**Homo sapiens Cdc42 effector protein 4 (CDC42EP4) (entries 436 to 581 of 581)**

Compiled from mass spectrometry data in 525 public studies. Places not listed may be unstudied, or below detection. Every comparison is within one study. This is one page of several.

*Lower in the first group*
- human MCF10A cells; TGF-β1 (10 days) vs untreated: 1.9x (n=2)
- human MiaPaCa-2 pancreatic cancer cells; FT709 (10 µM, 24 h) vs DMSO: 2x (n=6)
- human NB1 neuroblastoma cells; ALKAL2 with lorlatinib vs ALKAL2 alone, 24 h: 1.4x (n=2)
- human PANC-1 pancreatic cancer cells; PRLX-93936 (500 nM, 10 h) vs DMSO: 2.2x (n=3)
- human PaTu-8902 pancreatic cancer cells; 5 uM brequinar (7 days) vs DMSO: 1.4x (n=3)
- in vitro differentiated human SGBS adipocytes; 10 µM TBBPA vs DMSO (8 days): 2.4x (n=4)
- in vitro differentiated human SGBS adipocytes; 10 µM TCBPA vs DMSO (8 days): 1.6x (n=4)
- human SH-SY5Y neuroblastoma cells; retinoic acid then retinoic acid plus TPA in 3% FBS for 6 days vs undifferentiated: 1.7x (n=3)
- human SKBR3 cells; 10-fold excess cysteine vs complete medium (24 h): 1.7x (n=3)
- full-thickness skin biopsies from leg wounds of healthy older adults; 2 days after wounding vs 1 day after wounding: 2x (n=14)
- full-thickness skin biopsies from leg wounds of healthy older adults; 7 days after wounding vs 1 day after wounding: 2.3x (n=14)
- human SUM159 breast cancer cells; MZ1-resistant vs parental: 1.6x (n=4)
- human naive pluripotent stem cells differentiated in 2D culture toward trophectoderm; 2% DMSO vs N2B27 medium without DMSO: 4.2x
- human VL-17A cells (HepG2 derivative overexpressing alcohol dehydrogenase and CYP2E1); 100 mM ethanol for 48 h vs untreated: 1.7x (n=5)
- human WERI-RB1 retinoblastoma cells; etoposide-resistant WERI-ETOR vs parental WERI-RB1: 2.4x (n=5)

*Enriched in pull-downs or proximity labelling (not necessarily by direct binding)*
- PhastID proximity-labeling streptavidin pull-downs from human A549 cells; wild-type KRAS PhastID pull-down vs no-bait control: 55x (n=3)
- PhastID proximity-labeling streptavidin pull-downs from human A549 cells; KRAS G12C PhastID pull-down vs no-bait control: 47x (n=3)
- PhastID proximity-labeling streptavidin pull-downs from human A549 cells; KRAS G12D PhastID pull-down vs no-bait control: 48x (n=3)
- PhastID proximity-labeling streptavidin pull-downs from human A549 cells; KRAS G12V PhastID pull-down vs no-bait control: 24x (n=3)
- streptavidin pull-downs of biotinylated proteins from CD9-knockout human A549 lung epithelial cells; CD9-TurboID vs cytosolic TurboID, 30 min biotin: quantified only in CD9 uninfected 30 min (n=3)
- streptavidin pull-downs of biotinylated proteins from CD9-knockout human A549 lung epithelial cells; CD9-TurboID vs cytosolic TurboID, 60 min biotin: quantified only in CD9 uninfected 60 min (n=3)
- streptavidin pull-downs of biotinylated proteins from CD9-knockout human A549 lung epithelial cells; CD9-TurboID vs cytosolic TurboID, 240 min biotin: quantified only in CD9 uninfected 240 min (n=3)
- streptavidin pull-downs from human cells expressing MyrPalm-BirA*; biotin vs no biotin in MyrPalm-BirA* cells: quantified only in MyrPalm plus biotin (n=4)
- streptavidin pull-downs from human cells expressing MyrPalm-BirA* vs streptavidin pull-downs from human cells expressing BirA*; MyrPalm-BirA* with biotin vs non-targeted BirA*: quantified only in MyrPalm plus biotin (n=3)
- BirA*-FLAG bait BioID streptavidin pull-downs from human Flp-In T-REx 293 cells; Kir2.1 wild-type BioID vs transmembrane control BioID: quantified only in Kir2.1 WT (n=3)
- streptavidin pull-downs from human Flp-In T-REx HEK293 cells expressing BirA* fusion proteins, treated with tetracycline and biotin; EPHB6-BirA*-FLAG pull-down vs YFP-BirA*-FLAG control: quantified only in EPHB6 bait (n=3)
- streptavidin pull-downs of biotinylated proteins from human HEK293 cells; TurboID-CFTR WT pull-down vs non-transfected cells: quantified only in TurboID-CFTR WT (n=4)
- streptavidin pull-downs of miniTurbo proximity labelling in human Flp-In T-REx 293 cells; LYN-miniTurbo pull-down vs GFP-miniTurbo, both DMSO: 7.1x (n=3)
- streptavidin pull-downs from human HEK293T cells; miniTurbo-CSNK1G1 (30 min biotin) vs miniTurbo-V5 alone (60 min biotin): quantified only in CK1γ1 bait (n=3)
- streptavidin pull-downs from human HEK293T cells; miniTurbo-CSNK1G3 (30 min biotin) vs miniTurbo-V5 alone (60 min biotin): quantified only in CK1γ3 bait (n=3)
- streptavidin pull-downs from human HEK293 T-REx cells expressing BirA*-FLAG fusions, induced with tetracycline and treated with biotin; EPHA2-BirA*-FLAG BioID vs YFP-BirA*-FLAG control: quantified only in EPHA2 BioID (n=3)
- streptavidin pull-downs of biotinylated proteins from human MRC-5/hTERT lung fibroblasts expressing TurboID fusions; TYK2-TurboID vs TurboID-GFP-NES, no IFN-α2: quantified only in TYK2 0 min (n=3)
- streptavidin pull-downs of biotinylated proteins from human MRC-5/hTERT lung fibroblasts expressing TurboID fusions; TYK2-TurboID vs TurboID-GFP-NES, both with IFN-α2 for 20 min: 20x (n=3)
- streptavidin pull-downs of biotinylated proteins from human MRC-5/hTERT lung fibroblasts expressing TurboID fusions; TYK2-TurboID vs TurboID-GFP-NES, both with IFN-α2 for 120 min: quantified only in TYK2 120 min (n=3)

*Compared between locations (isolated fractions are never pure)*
- Homo sapiens; fibroblasts vs iPSCs: 2.2x higher (n=3)
- Homo sapiens; HepG2 cells vs PH5CH hepatocytes: 2x lower (n=3)
- Homo sapiens; HLE cells vs PH5CH hepatocytes: 1.5x lower (n=3)
- Homo sapiens; HT-29 cells vs iPSCs: 2.9x higher (n=3)
- Homo sapiens iPSC-derived cortical neurons; neurites vs somata, wild-type ZNF804A: 2.6x higher (n=5)
- sorted cells of the IDH1-mutant astrocytoma-derived line LGG275 after growth factor withdrawal; CD44-negative GLAST-negative oligodendrocyte-like cells vs CD44-positive GLAST-positive astrocyte-like cells: 3.5x lower (n=3)
- Homo sapiens; hSYN1::dTomato+ neurons vs SOX2::EGFP+ progenitors at day 40: 1.5x lower (n=3)
- Homo sapiens; hSYN1::dTomato+ neurons vs SOX2::EGFP+ progenitors at day 60: 1.4x lower (n=3)
- Homo sapiens; hSYN1::dTomato+ neurons vs SOX2::EGFP+ progenitors at day 90: 1.9x lower (n=3)
- Homo sapiens; hSYN1::dTomato+ neurons vs SOX2::EGFP+ progenitors at day 120: 1.4x lower (n=3)
- Homo sapiens; whole adipose tissue vs stromal vascular fraction: 1.9x higher (n=7)

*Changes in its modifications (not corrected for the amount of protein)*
- S105 phosphorylation (Q9H3Q1): human BT-474 cells; 10% serum (10 min) vs untreated: 18x lower (n=4)
- S105 phosphorylation (Q9H3Q1): human ML-1 cells; 10% serum (10 min) vs untreated: 1.6x lower (n=4)
- S105 phosphorylation (Q9H3Q1): human retinal pigment epithelial cells; USP7 inhibitor (4 h) vs untreated: 1.4x higher (n=2)
- S105 phosphorylation (Q9H3Q1): human retinal pigment epithelial cells; okadaic acid vs untreated: 6.1x higher (n=3)
- S105 phosphorylation (Q9H3Q1): human RPE1 epithelial cells; DYRK1B-SFB overexpression (doxycycline, 36 h) vs DYRK1B control line: 1.8x lower (n=2)
- S105 phosphorylation (Q9H3Q1): differentiated human SGBS adipocytes at day 12; 2 µM rosiglitazone vs solvent control: 5.1x higher (n=4)
- S105 phosphorylation (Q9H3Q1): differentiated human SGBS adipocytes at day 12 vs human SGBS preadipocytes; differentiated adipocytes (solvent) vs preadipocytes: 6.5x higher (n=4)
- S105 phosphorylation (Q9H3Q1): human skin-derived mast cells cultured from skin; SCF (30 min) vs untreated: 2.3x higher (n=3)
- S105 phosphorylation (Q9H3Q1): human skin-derived mast cells cultured from skin; SCF (8 min) vs untreated: 2.6x higher (n=3)
- S105 phosphorylation (Q9H3Q1): human skin-derived mast cells cultured from foreskin tissue; SCF (30 min) vs untreated: 2.3x higher (n=3)
- S109 phosphorylation (Q9H3Q1): human cardiac myocytes (HCM) in culture; 10% serum (10 min) vs untreated: 1.7x higher (n=4)
- S109 phosphorylation (Q9H3Q1): human HaCaT cells; 10% serum (10 min) vs untreated: 3.1x lower (n=4)
- S11 phosphorylation (Q9H3Q1): human BT-474 cells; 10% serum (10 min) vs untreated: 7.9x lower (n=4)
- S11 phosphorylation (Q9H3Q1): human ML-1 cells; 10% serum (10 min) vs untreated: 1.8x lower (n=4)
- S118 phosphorylation (Q9H3Q1): human 59M ovarian cancer cells; CT45 siRNA vs control siRNA, untreated: 2.3x lower (n=4)
- S118 phosphorylation (Q9H3Q1): human 59M ovarian cancer cells; CT45 siRNA vs control siRNA, carboplatin: 2.1x lower (n=4)
- S118 phosphorylation (Q9H3Q1): human BE(2)-C MYCN-amplified neuroblastoma cells; vincristine vs untreated: 2.4x lower (n=3)
- S118 phosphorylation (Q9H3Q1): human cardiac myocytes (HCM) in culture; 10% serum (10 min) vs untreated: 1.8x lower (n=4)
- S118 phosphorylation (Q9H3Q1): human DLD-1 cells; 10% serum (10 min) vs untreated: 1.6x lower (n=4)
- S118 phosphorylation (Q9H3Q1): human foreskin fibroblast HFF-1 cells; monkeypox virus infection (12 h) vs mock: 1.6x lower (n=5)
- S118 phosphorylation (Q9H3Q1): human foreskin fibroblast HFF-1 cells; monkeypox virus infection (24 h) vs mock: 1.6x lower (n=5)
- S118 phosphorylation (Q9H3Q1): human PANC-1 pancreatic carcinoma cells; vvDD-IL2 vaccinia virus infection vs mock: 1.6x lower (n=4)
- S118 phosphorylation (Q9H3Q1): differentiated human SGBS adipocytes at day 12; 2 µM rosiglitazone vs solvent control: 1.6x higher (n=4)
- S118 phosphorylation (Q9H3Q1): differentiated human SGBS adipocytes at day 12 vs human SGBS preadipocytes; differentiated adipocytes (solvent) vs preadipocytes: 2.2x higher (n=4)
- S118 phosphorylation (Q9H3Q1): human skin-derived mast cells cultured from skin; SCF (8 min) vs untreated: 1.6x lower (n=3)
- S118 phosphorylation (Q9H3Q1): human U251 glioblastoma cells; 10 µM ALGERNON (72 h) vs untreated: 1.5x lower (n=4)
- S138 phosphorylation (Q9H3Q1): human BE(2)-C MYCN-amplified neuroblastoma cells; vincristine vs untreated: 1.7x lower (n=3)
- S138 phosphorylation (Q9H3Q1): human foreskin fibroblast HFF-1 cells; monkeypox virus infection (24 h) vs mock: 1.7x higher (n=5)
- S138 phosphorylation (Q9H3Q1): human OVCAR5 ovarian cancer cells; cisplatin for 24 h vs untreated, V5-CT45 cells: 4.5x higher (n=4)
- S138 phosphorylation (Q9H3Q1): human pancreatic ductal adenocarcinoma cells; copanlisib (24 h) vs vehicle control (24 h): 1.8x lower (n=3)
- S138 phosphorylation (Q9H3Q1): human pancreatic ductal adenocarcinoma cells; copanlisib plus subasumstat (24 h) vs vehicle control (24 h): 2x lower (n=3)
- S140 phosphorylation (Q9H3Q1): human A549-ACE2 cells; SARS-CoV-2 infection (24 h) vs mock: 3.8x higher (n=3)
- S140 phosphorylation (Q9H3Q1): human PANC-1 pancreatic carcinoma cells; vvDD-IL2 vaccinia virus infection vs mock: 1.8x higher (n=4)
- S140 phosphorylation (Q9H3Q1): human pancreatic ductal adenocarcinoma cells; copanlisib (24 h) vs vehicle control (24 h): 2.5x lower (n=3)
- S140 phosphorylation (Q9H3Q1): human pancreatic ductal adenocarcinoma cells; copanlisib plus subasumstat (24 h) vs vehicle control (24 h): 2.1x lower (n=3)
- S141 phosphorylation (Q9H3Q1): human MIA PaCa-2 pancreatic cancer cells; MRTX1257 (24 h) vs DMSO: 1.8x lower (n=4)
- S142 phosphorylation (Q9H3Q1): human MIA PaCa-2 pancreatic cancer cells; MRTX1257 (24 h) vs DMSO: 1.5x lower (n=4)
- S142 phosphorylation (Q9H3Q1): human pancreatic ductal adenocarcinoma cells; copanlisib (24 h) vs vehicle control (24 h): 2x lower (n=3)
- S142 phosphorylation (Q9H3Q1): human pancreatic ductal adenocarcinoma cells; copanlisib plus subasumstat (24 h) vs vehicle control (24 h): 2.2x lower (n=3)
- S142 phosphorylation (Q9H3Q1): human retinal pigment epithelial cells; okadaic acid vs untreated: 1.4x lower (n=3)
- S142 phosphorylation (Q9H3Q1): human RPE1 epithelial cells; DYRK1B-SFB overexpression (doxycycline, 36 h) vs DYRK1B control line: 3.1x lower (n=2)
- S142 phosphorylation (Q9H3Q1): human RPE-1 retinal pigment epithelial cells; DYRK1A(WT)-SFB overexpression vs parental: 2.5x lower (n=4)
- S142 phosphorylation (Q9H3Q1): human RPE-1 retinal pigment epithelial cells; kinase-dead DYRK1A(K188R)-SFB vs wild-type DYRK1A-SFB overexpression: 2.7x higher (n=4)
- S142 phosphorylation (Q9H3Q1): human skin-derived mast cells cultured from skin; SCF (30 min) vs untreated: 2.3x higher (n=3)
- S142 phosphorylation (Q9H3Q1): human skin-derived mast cells cultured from foreskin tissue; SCF (30 min) vs untreated: 2.3x higher (n=3)
- S174 phosphorylation (Q9H3Q1): human BT-474 cells; 10% serum (10 min) vs untreated: 4.8x higher (n=4)
- S174 phosphorylation (Q9H3Q1): human cardiac myocytes (HCM) in culture; 10% serum (10 min) vs untreated: 4.4x higher (n=4)
- S174 phosphorylation (Q9H3Q1): human DLD-1 cells; 10% serum (10 min) vs untreated: 11x higher (n=4)
- S174 phosphorylation (Q9H3Q1): human NCI-H358 lung cancer cells; MRTX1257 (24 h) vs DMSO: 1.4x lower (n=4)
- S174 phosphorylation (Q9H3Q1): human HaCaT cells; 10% serum (10 min) vs untreated: 16x higher (n=4)
- S174 phosphorylation (Q9H3Q1): human HepG2 cells; 10% serum (10 min) vs untreated: 5.5x higher (n=4)
- S174 phosphorylation (Q9H3Q1): human MCF7 breast cancer cells; EGF 5 nM (10 min) vs unstimulated in TAMR cells: 42x higher (n=3)
- S174 phosphorylation (Q9H3Q1): human MIA PaCa-2 cells; 10% serum (10 min) vs untreated: 2.5x higher (n=4)
- S174 phosphorylation (Q9H3Q1): human ML-1 cells; 10% serum (10 min) vs untreated: 5x higher (n=4)
- S174 phosphorylation (Q9H3Q1): human PANC-1 pancreatic carcinoma cells; vvDD-IL2 vaccinia virus infection vs mock: 1.7x higher (n=4)
- S174 phosphorylation (Q9H3Q1): human PC-3 prostate cancer cells, serum-starved overnight; clustered ephrin-A1-Fc (20 min) vs Fc control: 2.3x lower (n=4)
- S174 phosphorylation (Q9H3Q1): human skin-derived mast cells cultured from skin; SCF (8 min) vs untreated: quantified only in SCF 8 min (n=3)
- S174 phosphorylation (Q9H3Q1): human skin-derived mast cells cultured from skin; SCF (30 min) vs untreated: quantified only in SCF 30 min (n=3)
- S174 phosphorylation (Q9H3Q1): human skin-derived mast cells cultured from foreskin tissue; SCF (8 min) vs untreated: quantified only in SCF 8 min (n=3)
- S174 phosphorylation (Q9H3Q1): human skin-derived mast cells cultured from foreskin tissue; SCF (30 min) vs untreated: quantified only in SCF 30 min (n=3)
- S174 phosphorylation (Q9H3Q1): human WM239a melanoma cells stably expressing BRAF V600E; trametinib (1 µM, 2 h) vs DMSO: 12x lower (n=4)
- S18 phosphorylation (Q9H3Q1): human hepatocellular carcinoma cells, phosphopeptide-enriched; glucagon vs vehicle: 1.8x higher (n=4)
- S18 phosphorylation (Q9H3Q1): differentiated human SGBS adipocytes at day 12; 2 µM rosiglitazone vs solvent control: 4.6x higher (n=4)
- S208 phosphorylation (Q9H3Q1): human U251 glioblastoma cells carrying doxycycline-inducible shRNA; DYRK1A knockdown (doxycycline 72 h) vs same cells without doxycycline: 2.3x lower (n=4)
- S275 phosphorylation (Q9H3Q1): human retinal pigment epithelial cells; okadaic acid vs untreated: 1.6x higher (n=3)
- S292 phosphorylation (Q9H3Q1): human 5637 bladder cancer cells; hypoxia and glucose deprivation vs normoxia and glucose-replete: quantified only in 5637 normoxia (n=3)
- S292 phosphorylation (Q9H3Q1): human HaCaT cells; 10% serum (10 min) vs untreated: 1.5x lower (n=4)
- S292 phosphorylation (Q9H3Q1): human MIA PaCa-2 cells; 10% serum (10 min) vs untreated: 8.9x lower (n=4)
- S292 phosphorylation (Q9H3Q1): human retinal pigment epithelial cells; USP7 inhibitor (4 h) vs untreated: 1.3x lower (n=2)
- S292 phosphorylation (Q9H3Q1): human retinal pigment epithelial cells; okadaic acid vs untreated: 1.3x lower (n=3)
- S292 phosphorylation (Q9H3Q1): human RPE-1 retinal pigment epithelial cells; DYRK1A(WT)-SFB overexpression vs parental: 1.9x lower (n=4)
- S292 phosphorylation (Q9H3Q1): human RPE-1 retinal pigment epithelial cells; kinase-dead DYRK1A(K188R)-SFB vs wild-type DYRK1A-SFB overexpression: 1.9x higher (n=4)
- S292 phosphorylation (Q9H3Q1): human U251 glioblastoma cells; 10 µM ALGERNON (72 h) vs untreated: 3.4x lower (n=4)
- S292 and/or S295 phosphorylation (Q9H3Q1): differentiated human SGBS adipocytes at day 12; 2 µM rosiglitazone vs solvent control: 3.2x higher (n=4)
- S292 and/or S295 phosphorylation (Q9H3Q1): differentiated human SGBS adipocytes at day 12 vs human SGBS preadipocytes; differentiated adipocytes (solvent) vs preadipocytes: 1.6x higher (n=4)
- S295 phosphorylation (Q9H3Q1): human 5637 bladder cancer cells; hypoxia and glucose deprivation vs normoxia and glucose-replete: quantified only in 5637 normoxia (n=3)
- S295 phosphorylation (Q9H3Q1): human U251 glioblastoma cells; 10 µM ALGERNON (72 h) vs untreated: 3.4x lower (n=4)
- S322 phosphorylation (Q9H3Q1): human cardiac myocytes (HCM) in culture; 10% serum (10 min) vs untreated: 3.9x lower (n=4)
- S322 phosphorylation (Q9H3Q1): human MIA PaCa-2 pancreatic cancer cells; MRTX1257 (24 h) vs DMSO: 1.4x lower (n=4)
- S322 phosphorylation (Q9H3Q1): human ML-1 cells; 10% serum (10 min) vs untreated: 3x lower (n=4)
- S344 phosphorylation (Q9H3Q1): human retinal pigment epithelial cells; okadaic acid vs untreated: 3.1x higher (n=3)
- S64 phosphorylation (Q9H3Q1): human 5637 bladder cancer cells; hypoxia and glucose deprivation vs normoxia and glucose-replete: 1.9x lower (n=3)
- S64 phosphorylation (Q9H3Q1): human 59M ovarian cancer cells; CT45 siRNA vs control siRNA, untreated: 1.6x lower (n=4)
- S64 phosphorylation (Q9H3Q1): human 59M ovarian cancer cells; CT45 siRNA vs control siRNA, carboplatin: 1.5x lower (n=4)
- S64 phosphorylation (Q9H3Q1): human foreskin fibroblast HFF-1 cells; monkeypox virus infection (12 h) vs mock: 1.7x lower (n=5)
- S64 phosphorylation (Q9H3Q1): human foreskin fibroblast HFF-1 cells; monkeypox virus infection (24 h) vs mock: 1.6x lower (n=5)
- S64 phosphorylation (Q9H3Q1): human HMEC-1 microvascular endothelial cells; calcium ionophore-derived EVs (30 min) vs PBS: 2.5x lower (n=3)
- S64 phosphorylation (Q9H3Q1): human MDA-MB-231 breast cancer cells; PPP1R9B knockout vs parental cells: 2.9x lower (n=3)
- S64 phosphorylation (Q9H3Q1): human OVCAR5 ovarian cancer cells; cisplatin for 24 h vs untreated, V5 control cells: 2x higher (n=4)
- S64 phosphorylation (Q9H3Q1): human OVCAR5 ovarian cancer cells; cisplatin for 24 h vs untreated, V5-CT45 cells: 2.7x higher (n=4)
- S64 phosphorylation (Q9H3Q1): human retinal pigment epithelial cells; okadaic acid vs untreated: 2.5x higher (n=3)
- S64 phosphorylation (Q9H3Q1): human RPE-1 retinal pigment epithelial cells; DYRK1A(WT)-SFB overexpression vs parental: 1.7x lower (n=4)
- S64 phosphorylation (Q9H3Q1): human RPE-1 retinal pigment epithelial cells; kinase-dead DYRK1A(K188R)-SFB vs wild-type DYRK1A-SFB overexpression: 1.5x higher (n=4)
- S64 phosphorylation (Q9H3Q1): human skin-derived mast cells cultured from skin; SCF (8 min) vs untreated: 1.9x lower (n=3)
- S64 phosphorylation (Q9H3Q1): human skin-derived mast cells cultured from skin; SCF (30 min) vs untreated: 1.8x lower (n=3)
- S64 phosphorylation (Q9H3Q1): human skin-derived mast cells cultured from foreskin tissue; SCF (8 min) vs untreated: 1.9x lower (n=3)
- S64 phosphorylation (Q9H3Q1): human skin-derived mast cells cultured from foreskin tissue; SCF (30 min) vs untreated: 1.8x lower (n=3)
- S64 phosphorylation (Q9H3Q1): human pluripotent stem cells differentiating into cerebral organoids; 8 days vs 0 min of differentiation: 1.4x higher (n=4)
- S91 phosphorylation (Q9H3Q1): human NCI-H358 lung cancer cells; MRTX1257 (72 h) vs DMSO: 1.9x lower (n=4)
- S91 phosphorylation (Q9H3Q1): human pluripotent stem cells differentiating into cerebral organoids; 8 days vs 0 min of differentiation: 1.3x higher (n=4)
- T37 phosphorylation (Q9H3Q1): human ML-1 cells; 10% serum (10 min) vs untreated: 4.9x lower (n=4)